# Neurospora crassa IdgA domain-containing protein (NCU03020)

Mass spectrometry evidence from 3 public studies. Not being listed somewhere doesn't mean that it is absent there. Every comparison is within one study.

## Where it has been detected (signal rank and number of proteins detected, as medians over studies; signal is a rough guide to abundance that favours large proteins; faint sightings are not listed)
conidia [#1000 of 3600 (1 study)]
cultured cells [#1200 of 3200 (2 studies, 1000 to 1300)]
mycelium [#1500 of 3600 (1 study)]